**Vitamin K-dependent protein S (PROS1), Sus scrofa**

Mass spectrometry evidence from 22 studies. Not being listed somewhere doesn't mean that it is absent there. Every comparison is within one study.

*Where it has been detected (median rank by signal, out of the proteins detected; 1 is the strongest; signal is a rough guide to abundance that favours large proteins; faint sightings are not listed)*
* blood plasma: no. 66 of 1000 (1 study)
* cerebrospinal fluid: no. 95 of 740 (1 study)
* blood serum: no. 86 of 320 (1 study)
* sperm: no. 400 of 1500 (2 studies, 340 to 450)
* lung: no. 830 of 4600 (1 study)
* sperm: no. 560 of 1700 (1 study)
* breast: no. 770 of 2200 (1 study)
* lung: no. 1400 of 6100 (1 study)
* lung upper lobe: no. 1300 of 2900 (1 study)
* anterior pituitary cells: no. 2300 of 6400 (1 study)
* pituitary gland: no. 2300 of 6400 (1 study)
* lung lower lobe: no. 1700 of 3200 (1 study)
* pancreatic ductal organoids: no. 2900 of 8300 (1 study)
* liver: no. 2800 of 5600 (1 study)
* endometrium: no. 2700 of 5100 (1 study)
* pancreas: no. 3500 of 6500 (2 studies)
* longissimus dorsi muscle: no. 3200 of 5100 (1 study)

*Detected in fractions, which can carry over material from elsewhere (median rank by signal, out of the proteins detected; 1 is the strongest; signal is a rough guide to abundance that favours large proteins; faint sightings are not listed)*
* blood plasma, depleted of abundant proteins: no. 120 of 1100 (1 study)
* seminal plasma, extracellular vesicles: no. 320 of 1700 (3 studies, 100 to 480)

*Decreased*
* abdominal sepsis with early APRV vs sham laparotomy [blood plasma of female Yorkshire pigs depleted of abundant proteins, 36 h into the experiment]: 1.9× (n=4)